== PI 18:0_18:1 ==

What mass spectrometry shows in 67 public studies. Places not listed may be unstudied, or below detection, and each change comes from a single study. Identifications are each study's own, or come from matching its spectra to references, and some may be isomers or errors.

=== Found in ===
- blood plasma (Homo sapiens); 8 studies
- liver (Mus musculus); 6 studies
- brain (Mus musculus); 3 studies
- HEK293 cells (Homo sapiens); 2 studies
- MDA-MB-231 cells (Homo sapiens); 2 studies
- left ventricle (Homo sapiens); 2 studies
- iPSC-derived microglia (Homo sapiens); 2 studies
- Hep3B cells (Homo sapiens); 2 studies
- ear skin (Mus musculus); 2 studies
- skeletal muscle (Mus musculus); 2 studies
- white adipose tissue (Mus musculus); 2 studies
- blood plasma (Mus musculus); 2 studies
- cerebrum (Mus musculus); 2 studies
- right ventricle (Ovis aries); 2 studies
- bulb (Allium sativum); 1 study
- 1771 cells (Canis lupus familiaris); 1 study
- 17CM98 cells (Canis lupus familiaris); 1 study
- Abram cells (Canis lupus familiaris); 1 study
- Angus cells (Canis lupus familiaris); 1 study
- Bliley cells (Canis lupus familiaris); 1 study
- C2 cells (Canis lupus familiaris); 1 study
- CML10C2 cells (Canis lupus familiaris); 1 study
- CML6M cells (Canis lupus familiaris); 1 study
- CMT12 cells (Canis lupus familiaris); 1 study
- CMT27 cells (Canis lupus familiaris); 1 study
- CTAC cells (Canis lupus familiaris); 1 study
- Cindy-HSA cells (Canis lupus familiaris); 1 study
- D17 cells (Canis lupus familiaris); 1 study
- DH82 cells (Canis lupus familiaris); 1 study
- Den-HSA cells (Canis lupus familiaris); 1 study
- Gracie cells (Canis lupus familiaris); 1 study
- HMPOS cells (Canis lupus familiaris); 1 study
- Jones cells (Canis lupus familiaris); 1 study
- Kinsey cells (Canis lupus familiaris); 1 study
- McKinley cells (Canis lupus familiaris); 1 study
- Moresco cells (Canis lupus familiaris); 1 study
- Nike cells (Canis lupus familiaris); 1 study
- OS24 cells (Canis lupus familiaris); 1 study
- OSA8 cells (Canis lupus familiaris); 1 study
- SB cells (Canis lupus familiaris); 1 study
- STSA-1 cells (Canis lupus familiaris); 1 study
- Tyler1 cells (Canis lupus familiaris); 1 study
- Tyler2 cells (Canis lupus familiaris); 1 study
- Yamane cells (Canis lupus familiaris); 1 study
- fruit (Fragaria x ananassa); 1 study
- whole body (Haemonchus contortus); 1 study
- dried blood spots (Homo sapiens); 1 study
- blood serum (Homo sapiens); 1 study
- K562 cells (Homo sapiens); 1 study
- tongue (Homo sapiens); 1 study
- subcutaneous adipose tissue (Homo sapiens); 1 study
- visceral adipose tissue (Homo sapiens); 1 study
- A375 cells (Homo sapiens); 1 study
- A549 cells (Homo sapiens); 1 study
- A549 cells (Homo sapiens with Rickettsia parkeri); 1 study
- hippocampus (Homo sapiens); 1 study
- HCT116 spheroids (Homo sapiens); 1 study
- HT-29 spheroids (Homo sapiens); 1 study
- aortic valve (Homo sapiens); 1 study
- U2OS cells (Homo sapiens); 1 study
- subcutaneous adipocytes (Homo sapiens); 1 study
- MIA PaCa-2 cells (Homo sapiens); 1 study
- HAP1 cells (Homo sapiens); 1 study
- RCC4 cells (Homo sapiens); 1 study
- dorsolateral prefrontal cortex (Homo sapiens); 1 study
- HT-1080 cells (Homo sapiens); 1 study
- glioblastoma stem cells (Homo sapiens); 1 study
- microglia (Homo sapiens); 1 study
- leaf (Lactuca sativa); 1 study
- brain (Mesocricetus auratus); 1 study
- heart (Mus musculus); 1 study
- C2C12 cells (Mus musculus); 1 study
- adrenal gland (Mus musculus); 1 study
- brown adipose tissue (Mus musculus); 1 study
- eye (Mus musculus); 1 study
- kidney (Mus musculus); 1 study
- small intestine (Mus musculus); 1 study
- testis (Mus musculus); 1 study
- basal ganglia (Mus musculus); 1 study
- cerebellum (Mus musculus); 1 study
- hippocampus (Mus musculus); 1 study
- hypothalamus (Mus musculus); 1 study
- medulla (Mus musculus); 1 study
- midbrain (Mus musculus); 1 study
- pons (Mus musculus); 1 study
- thalamus (Mus musculus); 1 study
- skin (Mus musculus); 1 study
- adipose tissue (Mus musculus); 1 study
- KPC cells (Mus musculus); 1 study
- heart ventricle (Mus musculus); 1 study
- liver tumor (Mus musculus); 1 study
- CD8+ T cells (Mus musculus); 1 study
- microglia (Mus musculus); 1 study
- spinal cord (Mus musculus); 1 study
- bone marrow-derived macrophages (Mus musculus); 1 study
- cortex (Mus musculus); 1 study
- cultured cells (Mycoplasma mycoides); 1 study
- spleen (Myotis lucifugus); 1 study
- spleen (Myotis lucifugus with Pseudogymnoascus destructans); 1 study
- leaf (Ocimum basilicum); 1 study
- blood serum (Rattus norvegicus); 1 study
- lung (Rattus norvegicus); 1 study
- brown adipose tissue (Rattus norvegicus); 1 study

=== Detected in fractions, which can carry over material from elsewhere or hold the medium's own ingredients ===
- skeletal muscle, mitochondria (Homo sapiens); 1 study
- SK-MEL-28 cells, extracellular vesicles (Homo sapiens); 1 study
- heart, mitochondria (Mus musculus); 1 study
- kidney cortex, mitochondria (Rattus norvegicus); 1 study

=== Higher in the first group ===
- bicuspid aortic valve tissue from female patients with fibro-calcific aortic valve disease; fibrotic vs mildly diseased section: 1.8-fold (n=4)
- plasma of female mice with experimental autoimmune encephalomyelitis; lauric acid-rich diet vs normal chow, both with vehicle: 4.3-fold (n=9)
- brown adipose tissue of 8-10 week old male C57BL/6J mice; Fads2 knockout vs wild type: 2.9-fold (n=3)
- human RKI1 patient-derived glioblastoma stem cells; CMPD1 (25 µM, 14 days) persister cells vs untreated parent cells: 3.3-fold (n=3)
- human HCT 116 colorectal cancer spheroids; cerulenin (IC50, 48 h) vs control: 1.7-fold (n=5)
- hearts of adult male C57BL/6J mice; transverse aortic constriction vs sham, in Pla2g6 wild-type mice: 2.3-fold (n=4)
- ventricles of 26-week-old female mice; alkylglycerol diet vs standard chow, in dilated cardiomyopathy: 1.6-fold (n=7)
- ventricles of 26-week-old female mice; alkylglycerol diet vs standard chow, in non-transgenic mice: 2.2-fold (n=11)
- ventricles of 26-week-old male mice; dilated cardiomyopathy vs non-transgenic, both on standard chow: 1.8-fold (n=7)
- ventricles of 26-week-old male mice; alkylglycerol diet vs standard chow, in non-transgenic mice: 2.5-fold (n=7)
- kidney of 8-10 week old male C57BL/6J mice; Fads2 knockout vs wild type: 1.8-fold (n=3)
- liver of 8-10 week old male C57BL/6J mice; Fads2 knockout vs wild type: 3.6-fold (n=3)
- liver of adult male mice; chronic 10% CCl4 vs olive oil control: 3.2-fold (n=6)
- liver of adult male mice; acute 1% CCl4 vs olive oil control: 2-fold (n=6)
- liver of adult male mice; acute 5% CCl4 vs olive oil control: 3.6-fold (n=6)
- liver of female fat-1 transgenic mice fed a high-fat diet; ethanol binge (5 g/kg, 9 h) vs saline, fat-1 mice on a high-fat diet: 4.4-fold (n=7)
- liver tumors of male Alb-Cre mice aged 18 months vs livers of male Alb-Cre mice aged 18 months; SART1 knockout liver tumors vs wild type liver, at 18 months: 3.7-fold (n=3)
- skeletal muscle of 8-10 week old male C57BL/6J mice; Fads2 knockout vs wild type: 1.8-fold (n=3)
- testis of 8-10 week old male C57BL/6J mice; Fads2 knockout vs wild type: 1.5-fold (n=3)
- ventricles of approximately 20-week-old female FVB/N mice; caPI3K transgene (homozygous) vs non-transgenic, females: 1.6-fold (n=12)

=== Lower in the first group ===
- blood plasma of 26-week-old female mice; alkylglycerol diet vs standard chow, in dilated cardiomyopathy: 1.6-fold (n=7)
- blood plasma of 26-week-old female mice; alkylglycerol diet vs standard chow, in non-transgenic mice: 2-fold (n=11)
- blood plasma of 26-week-old male mice; alkylglycerol diet vs standard chow, in dilated cardiomyopathy: 3.2-fold (n=8)
- activated OT-I CD8+ T cells from mice expanded in culture; phosphoethanolamine (3 days) vs control medium: 2-fold (n=5)
- activated OT-I CD8+ T cells from mice expanded in culture; phosphoethanolamine (5 days) vs control medium: 1.8-fold (n=5)
- hearts of adult male C57BL/6J mice; cardiomyocyte-specific Pla2g6 knockout vs wild type, both after transverse aortic constriction: 1.9-fold (n=5)
- human K562 cells; 1000 nM methotrexate (24 h) vs vehicle: 2-fold (n=10)
- liver of 6-week-old male C57BL/6J mice; Scd1-defective (Scd1 ab-2J) vs wild type: 2.5-fold (n=5)
- human MDA-MB-231 breast cancer cells; radioresistant vs parental cells: 1.7-fold (n=5)
- skin of 6-week-old male C57BL/6J mice; Scd1-defective (Scd1 ab-2J) vs wild type: 2.2-fold (n=5)

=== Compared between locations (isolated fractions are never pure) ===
- Mus musculus; cerebellum vs cerebral cortex, both 16 weeks old: 5-fold higher (n=16)